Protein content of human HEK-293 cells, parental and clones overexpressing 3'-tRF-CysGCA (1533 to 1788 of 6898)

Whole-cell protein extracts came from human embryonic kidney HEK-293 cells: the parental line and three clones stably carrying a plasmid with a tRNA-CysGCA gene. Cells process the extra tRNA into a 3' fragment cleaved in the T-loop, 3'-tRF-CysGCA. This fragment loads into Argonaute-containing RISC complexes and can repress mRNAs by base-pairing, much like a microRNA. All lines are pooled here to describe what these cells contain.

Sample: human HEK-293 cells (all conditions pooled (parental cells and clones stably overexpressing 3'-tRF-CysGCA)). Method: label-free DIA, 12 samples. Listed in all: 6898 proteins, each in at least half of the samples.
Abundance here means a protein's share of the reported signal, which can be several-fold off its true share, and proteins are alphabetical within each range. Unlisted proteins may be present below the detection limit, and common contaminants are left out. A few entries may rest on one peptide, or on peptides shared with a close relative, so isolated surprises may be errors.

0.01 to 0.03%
- ABCE1 – ATP-binding cassette sub-family E member 1
- ACACA – Acetyl-CoA carboxylase 1
- ACAD9 – Complex I assembly factor ACAD9, mitochondrial
- AKAP1 – A-kinase anchor protein 1, mitochondrial
- AKR1A1 – Aldo-keto reductase family 1 member A1
- ALDH1A2 – Retinal dehydrogenase 2
- AP2S1 – AP-2 complex subunit sigma
- APPL1 – DCC-interacting protein 13-alpha
- ARMC6 – Armadillo repeat-containing protein 6
- ASAH1 – Acid ceramidase
- BACC1 – BPTF-associated chromatin complex component 1
- BCAT2 – Branched-chain-amino-acid aminotransferase, mitochondrial
- BCL7B/BCL7C/BCL7A – B-cell CLL/lymphoma 7 protein family member B
- CAB39L/CAB39 – Calcium-binding protein 39-like
- CCAR1 – Cell division cycle and apoptosis regulator protein 1
- CDC25C – M-phase inducer phosphatase 3
- CDV3 – Protein CDV3 homolog
- CEMIP2 – Cell surface hyaluronidase CEMIP2
- CHERP – Calcium homeostasis endoplasmic reticulum protein
- CLPB – Mitochondrial disaggregase
- COA3 – Cytochrome c oxidase assembly factor 3 homolog, mitochondrial
- COPZ1 – Coatomer subunit zeta-1
- CPSF2 – Cleavage and polyadenylation specificity factor subunit 2
- CSDE1 – Cold shock domain-containing protein E1
- CUL2 – Cullin-2
- DAP3 – Small ribosomal subunit protein mS29
- DBNL – Drebrin-like protein
- DDX19B/DDX19A – ATP-dependent RNA helicase DDX19B
- DHRS7 – Dehydrogenase/reductase SDR family member 7
- DIS3 – Exosome complex exonuclease RRP44
- DNAJB11 – DnaJ homolog subfamily B member 11
- DNAJC9 – DnaJ homolog subfamily C member 9
- EIF2AK2 – Interferon-induced, double-stranded RNA-activated protein kinase
- ELP3 – Elongator complex protein 3
- EMC1 – ER membrane protein complex subunit 1
- EMC10 – ER membrane protein complex subunit 10
- EMD – Emerin
- EPN1 – Epsin-1
- FAF1 – FAS-associated factor 1
- FAM50A – Protein FAM50A
- FIP1L1 – Pre-mRNA 3'-end-processing factor FIP1
- FLOT1 – Flotillin-1
- FUBP1 – Far upstream element-binding protein 1
- GMDS – GDP-mannose 4,6 dehydratase
- GNB2 – Guanine nucleotide-binding protein G(I)/G(S)/G(T) subunit beta-2
- GRSF1 – G-rich sequence factor 1
- HEXIM1 – Protein HEXIM1
- HIGD1A – HIG1 domain family member 1A, mitochondrial
- HINT1 – Adenosine 5'-monophosphoramidase HINT1
- HK2/HK1 – Hexokinase-2
- HMGA1 – High mobility group protein HMG-I/HMG-Y
- HMGCS1 – Hydroxymethylglutaryl-CoA synthase, cytoplasmic
- HYCC1 – Hyccin
- IARS2 – Isoleucine--tRNA ligase, mitochondrial
- IDE – Insulin-degrading enzyme
- IDH3B – Isocitrate dehydrogenase [NAD] subunit beta, mitochondrial
- IK – Protein Red
- ITGAV – Integrin alpha-V
- KDM6A – Lysine-specific demethylase 6A
- KIF2A – Kinesin-like protein KIF2A
- KRT19/KRT13 – Keratin, type I cytoskeletal 19
- KTN1 – Kinectin
- LAMC1 – Laminin subunit gamma-1
- LIMS1 – LIM and senescent cell antigen-like-containing domain protein 1
- LSM3 – U6 snRNA-associated Sm-like protein LSm3
- M6PR – Cation-dependent mannose-6-phosphate receptor
- MEA1 – Male-enhanced antigen 1
- MICALL1 – MICAL-like protein 1
- MKI67 – Proliferation marker protein Ki-67
- MPRIP – Myosin phosphatase Rho-interacting protein
- MRPL24 – Large ribosomal subunit protein uL24m
- MRPL47 – Large ribosomal subunit protein uL29m
- MRPS11 – Small ribosomal subunit protein uS11m
- MRPS7 – Small ribosomal subunit protein uS7m
- MTHFD2 – Bifunctional methylenetetrahydrofolate dehydrogenase/cyclohydrolase, mitochondrial
- MTPN – Myotrophin
- MTX1 – Metaxin-1
- NAA50 – N-alpha-acetyltransferase 50
- NAGK – N-acetyl-D-glucosamine kinase
- NCDN – Neurochondrin
- NCLN – BOS complex subunit NCLN
- NEDD1 – Protein NEDD1
- NEDD8 – Ubiquitin-like protein NEDD8
- NLE1 – Notchless protein homolog 1
- NSFL1C – NSFL1 cofactor p47
- NT5DC2 – 5'-nucleotidase domain-containing protein 2
- NUP188 – Nucleoporin NUP188
- NUP205 – Nuclear pore complex protein Nup205
- PAPSS2/PAPSS1 – Bifunctional 3'-phosphoadenosine 5'-phosphosulfate synthase 2
- PCIF1 – mRNA (2'-O-methyladenosine-N(6)-)-methyltransferase
- PCK2 – Phosphoenolpyruvate carboxykinase [GTP], mitochondrial
- PCMT1 – Protein-L-isoaspartate(D-aspartate) O-methyltransferase
- PCYOX1 – Prenylcysteine oxidase 1
- PDIA5 – Protein disulfide-isomerase A5
- PDLIM1 – PDZ and LIM domain protein 1
- PNPT1 – Polyribonucleotide nucleotidyltransferase 1, mitochondrial
- POLDIP3 – Polymerase delta-interacting protein 3
- POLR1B – DNA-directed RNA polymerase I subunit RPA2
- PPAT – Amidophosphoribosyltransferase
- PPP1CB – Serine/threonine-protein phosphatase PP1-beta catalytic subunit
- PRKRA – Interferon-inducible double-stranded RNA-dependent protein kinase activator A
- PRPF31 – U4/U6 small nuclear ribonucleoprotein Prp31
- PRPF40A – Pre-mRNA-processing factor 40 homolog A
- PRRC2C – Protein PRRC2C
- PSMB7 – Proteasome subunit beta type-7
- PSMG1 – Proteasome assembly chaperone 1
- PTCD3 – Small ribosomal subunit protein mS39
- PUDP – Pseudouridine-5'-phosphatase
- QTRT1 – Queuine tRNA-ribosyltransferase catalytic subunit 1
- RAB10 – Ras-related protein Rab-10
- RAB11B – Ras-related protein Rab-11B
- RAD23A/RAD23B – UV excision repair protein RAD23 homolog A
- RAD50 – DNA repair protein RAD50
- RALB/RALA – Ras-related protein Ral-B
- RDH14 – Retinol dehydrogenase 14
- RMDN1 – Regulator of microtubule dynamics protein 1
- RNF40/RNF20 – E3 ubiquitin-protein ligase BRE1B
- ROCK2 – Rho-associated protein kinase 2
- RRS1 – Ribosome biogenesis regulatory protein homolog
- SCAMP1 – Secretory carrier-associated membrane protein 1
- SEC13 – Protein SEC13 homolog
- SENP3 – Sentrin-specific protease 3
- SHTN1 – Shootin-1
- SLC16A1 – Monocarboxylate transporter 1
- SLC25A1 – Tricarboxylate transport protein, mitochondrial
- SLC2A14/SLC2A3 – Solute carrier family 2, facilitated glucose transporter member 14
- SOD2 – Superoxide dismutase [Mn], mitochondrial
- SPECC1L – Cytospin-A
- SPTBN2/SPTBN1 – Spectrin beta chain, non-erythrocytic 2
- STK26 – Serine/threonine-protein kinase 26
- STUB1 – E3 ubiquitin-protein ligase CHIP
- SUCLG2 – Succinate--CoA ligase [GDP-forming] subunit beta, mitochondrial
- SUGT1 – Protein SGT1 homolog
- TIAL1/TIA1 – Nucleolysin TIAR
- TK1 – Thymidine kinase, cytosolic
- TMEM258 – Dolichyl-diphosphooligosaccharide--protein glycosyltransferase subunit TMEM258
- TP53 – Cellular tumor antigen p53
- TRMT112 – Multifunctional methyltransferase subunit TRM112-like protein
- TRMT6 – tRNA (adenine(58)-N(1))-methyltransferase non-catalytic subunit TRM6
- TTF2 – Transcription termination factor 2
- TXNDC12 – Thioredoxin domain-containing protein 12
- UBAP2L – Ubiquitin-associated protein 2-like
- UBQLN1/UBQLN2 – Ubiquilin-1
- UCHL3 – Ubiquitin carboxyl-terminal hydrolase isozyme L3
- USP7 – Ubiquitin carboxyl-terminal hydrolase 7
- VCPIP1 – Deubiquitinating protein VCPIP1
- WDR43 – WD repeat-containing protein 43
- YARS2 – Tyrosine--tRNA ligase, mitochondrial
- ZMPSTE24 – CAAX prenyl protease 1 homolog
- ZNF326 – DBIRD complex subunit ZNF326
- ZRANB2 – Zinc finger Ran-binding domain-containing protein 2

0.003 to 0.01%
- ACOX1 – Peroxisomal acyl-coenzyme A oxidase 1
- AKR7L/AKR7A2 – Aflatoxin B1 aldehyde reductase member 4
- ALCAM – CD166 antigen
- ANKRD17/ANKHD1 – Ankyrin repeat domain-containing protein 17
- ARHGAP17 – Rho GTPase-activating protein 17
- ARID2 – AT-rich interactive domain-containing protein 2
- ASCC2 – Activating signal cointegrator 1 complex subunit 2
- ATP2B1 – Plasma membrane calcium-transporting ATPase 1
- ATP6V1G1 – V-type proton ATPase subunit G 1
- ATXN2L – Ataxin-2-like protein
- BRI3BP – BRI3-binding protein
- BTF3L4 – Transcription factor BTF3 homolog 4
- CEP131 – Centrosomal protein of 131 kDa
- CEP85 – Centrosomal protein of 85 kDa
- CEP97 – Centrosomal protein of 97 kDa
- CLUH – Clustered mitochondria protein homolog
- CMAS – N-acylneuraminate cytidylyltransferase
- COPG2 – Coatomer subunit gamma-2
- CYRIA/CYRIB – CYFIP-related Rac1 interactor A
- DCAF7 – DDB1- and CUL4-associated factor 7
- DHCR24 – Delta(24)-sterol reductase
- DNAJA3 – DnaJ homolog subfamily A member 3, mitochondrial
- DNPH1 – 5-hydroxymethyl-dUMP N-hydrolase
- DSCC1 – Sister chromatid cohesion protein DCC1
- DTD1 – D-aminoacyl-tRNA deacylase 1
- EDC3 – Enhancer of mRNA-decapping protein 3
- EGLN1 – Egl nine homolog 1
- EPB41L3 – Band 4.1-like protein 3
- EXOSC9 – Exosome complex component RRP45
- FAF2 – FAS-associated factor 2
- FKBP5 – Peptidyl-prolyl cis-trans isomerase FKBP5
- FLOT2 – Flotillin-2
- FRA10AC1 – Protein FRA10AC1
- GAR1 – H/ACA ribonucleoprotein complex subunit 1
- GATAD2B – Transcriptional repressor p66-beta
- GGCT – Gamma-glutamylcyclotransferase
- GLB1 – Beta-galactosidase
- GNL3 – Guanine nucleotide-binding protein-like 3
- GSN – Gelsolin
- HDDC2 – 5'-deoxynucleotidase HDDC2
- HEATR1 – HEAT repeat-containing protein 1
- KDM1A – Lysine-specific histone demethylase 1A
- KDM5C – Lysine-specific demethylase 5C
- KPNA3 – Importin subunit alpha-4
- MAP1S – Microtubule-associated protein 1S
- MESD – LRP chaperone MESD
- MOB1B/MOB1A – MOB kinase activator 1B
- MSH3 – DNA mismatch repair protein Msh3
- MT-CO1 – Cytochrome c oxidase subunit 1
- MYEF2 – Myelin expression factor 2
- NAA10 – N-alpha-acetyltransferase 10
- NADK2 – NAD kinase 2, mitochondrial
- NDRG3 – Protein NDRG3
- NDUFB10 – NADH dehydrogenase [ubiquinone] 1 beta subcomplex subunit 10
- NDUFV2 – NADH dehydrogenase [ubiquinone] flavoprotein 2, mitochondrial
- NHP2 – H/ACA ribonucleoprotein complex subunit 2
- NOMO2/NOMO3/NOMO1 – BOS complex subunit NOMO2
- NPTN – Neuroplastin
- PCBD1 – Pterin-4-alpha-carbinolamine dehydratase
- PDE12 – 2',5'-phosphodiesterase 12
- PDS5A – Sister chromatid cohesion protein PDS5 homolog A
- PDXK – Pyridoxal kinase
- POLDIP2 – Polymerase delta-interacting protein 2
- PPP1R8 – Nuclear inhibitor of protein phosphatase 1
- PPP2R5D/PPP2R5C – Serine/threonine-protein phosphatase 2A 56 kDa regulatory subunit delta isoform
- PPP4C – Serine/threonine-protein phosphatase 4 catalytic subunit
- PREB – Guanine nucleotide-exchange factor SEC12
- PRKAR2A – cAMP-dependent protein kinase type II-alpha regulatory subunit
- PTPN1 – Tyrosine-protein phosphatase non-receptor type 1
- PTPN11 – Tyrosine-protein phosphatase non-receptor type 11
- PYCR3 – Pyrroline-5-carboxylate reductase 3
- RAB18 – Ras-related protein Rab-18
- RABGGTA – Geranylgeranyl transferase type-2 subunit alpha
- RBM17 – Splicing factor 45
- RBX1 – E3 ubiquitin-protein ligase RBX1
- RHOT2/RHOT1 – Mitochondrial Rho GTPase 2
- RRM1 – Ribonucleoside-diphosphate reductase large subunit
- RSU1 – Ras suppressor protein 1
- SCAMP4 – Secretory carrier-associated membrane protein 4
- SCARB2 – Lysosome membrane protein 2
- SCRIB – Protein scribble homolog
- SEL1L – Protein sel-1 homolog 1
- SH3GL2/SH3GL1 – Endophilin-A1
- SKIC8 – Superkiller complex protein 8
- SLC35B2 – Adenosine 3'-phospho 5'-phosphosulfate transporter 1
- SMARCC1 – SWI/SNF complex subunit SMARCC1
- SMPD4 – Sphingomyelin phosphodiesterase 4
- SNW1 – SNW domain-containing protein 1
- SNX9 – Sorting nexin-9
- SPCS2 – Signal peptidase complex subunit 2
- SRP68 – Signal recognition particle subunit SRP68
- STAT1 – Signal transducer and activator of transcription 1-alpha/beta
- STXBP1 – Syntaxin-binding protein 1
- SYMPK – Symplekin
- TFG – Protein TFG
- TMA7/TMA7B – Translation machinery-associated protein 7
- TNPO2/TNPO1 – Transportin-2
- TOMM70 – Mitochondrial import receptor subunit TOM70
- TRIP13 – Pachytene checkpoint protein 2 homolog
- TTC4 – Tetratricopeptide repeat protein 4
- UBE2L5/UBE2L3 – Ubiquitin-conjugating enzyme E2 L5
- UMPS – Uridine 5'-monophosphate synthase
- USO1 – General vesicular transport factor p115
- ZCCHC8 – Zinc finger CCHC domain-containing protein 8
- ZW10 – Centromere/kinetochore protein zw10 homolog